Title: Small molecules in serum of healthy fasted pet dogs, negative-mode LC-MS

Serum from healthy, fasted client-owned dogs of various breeds was analysed by reversed-phase liquid chromatography with negative-mode electrospray mass spectrometry. These dogs served as controls in a study of naturally occurring canine diabetes.

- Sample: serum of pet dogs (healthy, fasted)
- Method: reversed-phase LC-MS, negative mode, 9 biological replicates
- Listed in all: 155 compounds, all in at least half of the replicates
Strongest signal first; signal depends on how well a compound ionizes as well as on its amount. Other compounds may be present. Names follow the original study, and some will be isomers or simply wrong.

1. Glucose or Fructose
2. Lactic acid
3. Tryptophan
4. Allantoin
5. 2-Hydroxyisobutyric acid
6. Citrulline
7. Hexose
8. Glutamine
9. Pyroglutamic acid
10. Inosine
11. Succinic acid
12. Uric acid
13. 4-Hydroxybenzenesulfonic acid
14. Citric acid
15. Threonine or Homoserine
16. Phosphocholine
17. Tyrosine
18. Carnosine
19. Histidine
20. Taurine
21. Xanthine
22. Hypoxanthine
23. 6-Hydroxyhexanoic acid
24. Glutamic acid
25. p-Cresol sulfate
26. Malic acid
27. Taurocholic acid
28. Methionine
29. Pentose
30. Gluconic acid or Gulonolactone
31. Indole-3-acetic acid
32. 3-Methyl-2-oxovaleric acid
33. Pantothenic acid
34. TXB2
35. Anserine
36. N-Acetylalanine
37. 3,4-Dihydroxybenzenesulfonic acid
38. Cysteinesulfinic acid
39. Creatine
40. Aspartic acid
41. N-Acetylserine
42. S-Sulfocysteine
43. Glyceric acid
44. 3-(2-Hydroxyphenyl)propanoic acid
45. Arginine
46. Glucuronic acid or Glucuronolactone or Galacturonic acid
47. Arachidonic acid
48. AMP
49. Serine
50. N-Acetylglycine
51. N-Methylglutamic acid
52. Valine
53. Indoxyl sulfate
54. Leucine
55. Sarcosine or beta-Alanine
56. 3-Ureidopropionic acid
57. Nicotinamide N-oxide
58. Asparagine
59. Cytidine
60. Pyruvic acid
61. Linoleic acid
62. LPE 18:0
63. N-Acetylaspartic acid
64. 2-Hydroxyglutaric acid
65. Isoleucine
66. 2,3-Dihydroxyisovaleric acid
67. Glutaric acid
68. LPE 16:0
69. 3-Methyladipic acid
70. Uracil
71. Glycolic acid
72. Taurochenodeoxycholic acid
73. N-Acetylneuraminic acid
74. Fumaric acid
75. 12-HHTrE
76. LPE 20:4
77. Creatinine
78. LL-2,6-Diaminopimelic acid
79. N-Acetylmannosamine
80. Phosphoethanolamine
81. UMP
82. Ferulic acid sulfate
83. Pyridoxal
84. Disaccharide
85. 3-(4-Hydroxyphenyl)lactic acid
86. Ethylmalonic acid
87. Deoxycytidine
88. Tauroursodeoxycholic acid
89. 12-HETE
90. N-Acetylglutamic acid
91. 5-Aminolevulinic acid
92. Docosahexaenoic acid
93. 4-Coumaric acid
94. Uridine
95. Citramalic acid
96. Malonic acid
97. N-Formylglycine
98. Sulfoacetaldehyde
99. 4-Guanidinobutanoic acid
100. Guanine
101. Proline
102. Adenine
103. Cysteic acid
104. 3-Hydroxyphenylacetic acid
105. Guanidinoacetic acid
106. Quinic acid
107. N-Acetylleucine
108. Adenosine
109. 2-Oxoglutaric acid
110. N-alpha-Acetyllysine
111. 4-Acetamidobutanoic acid
112. N-Formylmethionine
113. Glucaric acid
114. Ascorbic acid
115. S1P
116. Homocysteine
117. Mannitol
118. Mevalonolactone
119. LPE 22:6
120. Methyl beta-D-galactoside
121. 2-Deoxygalactose
122. 2-Phosphoglyceric acid
123. alpha-Linolenic acid
124. Nicotinamide
125. Eicosapentaenoic acid
126. LPE 18:1
127. Dihydroorotic acid
128. Vanilloylglycine
129. Glucosamine 6-phosphate
130. N-Acetylhexosamine
131. N-Amidinoaspartic acid
132. 3,4-Dihydroxyphenylacetic acid
133. cAMP
134. N6-Isopentenyladenine
135. 2,4-Dihydroxyacetophenone
136. GMP
137. Cysteine
138. 5-Hydroxymethyluracil
139. Deoxyuridine
140. Oxaloacetic acid
141. Shikimic acid
142. L-DOPA
143. 20-HETE
144. Ferulic acid
145. 3-Isopropylmalic acid
146. 3-Hydroxykynurenine
147. Cholic acid
148. LPE P-18:1
149. Cystathionine [seen in 8 of 9]
150. 2-Hydroxyhippuric acid
151. Taurolithocholic acid [seen in 6 of 9]
152. Chenodeoxycholic acid [seen in 7 of 9]
153. Bilirubin [seen in 8 of 9]
154. Ursodeoxycholic acid [seen in 8 of 9]
155. N-Acetylaspartylglutamic acid [seen in 5 of 9]

Glucose and lactic acid dominate the signal, followed by tryptophan, allantoin and other amino acids and purine metabolites. The compound annotated as 4-hydroxybenzenesulfonic acid has the same formula as phenyl sulfate, a gut microbial metabolite that is more expected in serum.